# lysU, Lysine--tRNA ligase, heat inducible, Escherichia coli [P0A8N5]

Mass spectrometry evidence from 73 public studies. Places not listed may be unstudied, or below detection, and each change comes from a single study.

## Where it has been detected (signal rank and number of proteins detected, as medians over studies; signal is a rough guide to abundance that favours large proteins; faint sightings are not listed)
  cultured cells (Escherichia coli with Eggerthella lenta) | rank 36 of 1300 (1 study)
  cultured cells (Escherichia coli with Piromyces finnis) | rank 180 of 1600 (1 study)
  cultured cells | rank 190 of 1700 (61 studies, middle half 100 to 380)
  cultured cells (Escherichia coli with Escherichia phage hildybeyeler) | rank 250 of 2400 (1 study)
  bdelloplasts (Escherichia coli with Bdellovibrio bacteriovorus) | rank 130 of 670 (1 study)
  adhered cells | rank 170 of 1000 (1 study)
  cultured cells (Escherichia coli with Escherichia virus T7) | rank 350 of 2700 (1 study)
  biofilm | rank 720 of 2100 (2 studies, 400 to 1000)

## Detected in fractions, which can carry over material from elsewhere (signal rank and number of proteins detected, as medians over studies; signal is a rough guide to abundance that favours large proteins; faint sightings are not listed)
  cultured cells, Tris-soluble fraction | rank 84 of 830 (1 study)
  cultured cells, inclusion bodies | rank 130 of 1100 (1 study)
  cultured cells, ribosomes | rank 100 of 660 (1 study)
  cultured cells, soluble high molecular weight fraction | rank 190 of 1800 (1 study)
  cultured cells, extracellular vesicles | rank 160 of 750 (1 study)
  cultured cells, insoluble fraction | rank 270 of 1500 (2 studies, 230 to 320)
  cultured cells, 20S particles | rank 250 of 1100 (1 study)
  cultured cells, membrane vesicles, gradient fraction 10 | rank 290 of 1100 (1 study)
  cultured cells, membrane vesicles | rank 370 of 1500 (1 study)
  cultured cells, membrane vesicles, gradient fraction 8 | rank 450 of 2000 (1 study)
  cultured cells, membrane vesicles, gradient fraction 11 | rank 500 of 1900 (1 study)
  cultured cells, membrane vesicles, gradient fraction 7 | rank 540 of 2000 (1 study)
  cultured cells, membrane vesicles, gradient fraction 6 | rank 590 of 2000 (1 study)

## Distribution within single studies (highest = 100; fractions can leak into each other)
  fractions of cultured cells: Tris-soluble fraction 100, Tris/Triton X-100-soluble fraction 7

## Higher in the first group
  editing-deficient IleRS vs wild-type IleRS, both with clpB deletion and norvaline added [Escherichia coli K-12 cells]: 1.9x (n=4)
  norvaline added vs no addition, editing-deficient IleRS with clpB deletion [Escherichia coli K-12 cells]: 4.2x (n=4)
  norvaline added vs no addition, editing-deficient IleRS [Escherichia coli K-12 cells]: 3.1x (n=4)
  early stationary phase vs exponential phase [Escherichia coli K-12 DH5α cells grown in M9LB medium]: 1.6x (n=3)
  early stationary phase vs exponential phase [OOPS interphase (protein-RNA adducts) from UV-cross-linked Escherichia coli K-12 DH5α cells grown in M9LB medium]: 1.5x (n=3)
  nitroxoline-resistant mutant M1 vs wild type [Escherichia coli ATCC 25922 grown to early stationary phase in Mueller-Hinton broth]: 1.6x (n=4)
  0.95 mM glyphosate added at 4 h (acute) vs vehicle control [Escherichia coli K-12 MG1655 cultures in minimal medium]: 1.5x (n=3)
  glucose plus casamino acids vs glucose only, wild type [Escherichia coli BW25113 cells grown in M9 minimal medium]: 3.5x (n=3)
  glucose plus casamino acids vs glucose only, argR deletion [Escherichia coli BW25113 cells grown in M9 minimal medium]: 3.3x (n=3)
  glucose plus casamino acids vs glucose only, strain LY177 [Escherichia coli cells grown in M9 minimal medium]: 4.3x (n=3)
  stationary phase (22 h) vs exponential phase (3 h) [Escherichia coli BLR(DE3) cells grown in Luria Bertani broth]: 2.7x (n=5)
  tolC ybjP double deletion vs wild type, exponential phase [Escherichia coli BW25113 cells grown in Mueller Hinton broth, exponential phase]: 2.2x (n=3)
  tolC ybjP double deletion vs wild type, stationary phase [Escherichia coli BW25113 cells grown in Mueller Hinton broth, stationary phase]: 1.5x (n=3)

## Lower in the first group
  L31 deletion vs wild type [Escherichia coli K-12 MG1655 cells]: 2.1x (n=3)
  combined ettA, uup, yheS and ybiT deletion vs wild type [Escherichia coli BW25113 total proteome]: 1.7x (n=2)
  90 min outgrowth vs stationary phase (0 min) [Escherichia coli K-12 cells growing in LB]: 3.5x (n=2)
  miaA deletion vs wild type [extraintestinal pathogenic Escherichia coli strain UTI89 grown in LB to mid-log phase]: 2.4x (n=3)
  RNase digestion vs no RNase [OOPS interphase (protein-RNA adducts) from UV-cross-linked Escherichia coli cells]: 2x (n=4)

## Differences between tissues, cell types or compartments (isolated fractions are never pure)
  Tris/Triton X-100-soluble fraction vs Tris-soluble fraction [Escherichia coli K-12 MG1655 cells grown in LB to early stationary phase]: 9.7x lower (n=3)
  outer membrane vesicles vs parent whole bacteria [Escherichia coli cultured cells]: 3.6x lower (n=3)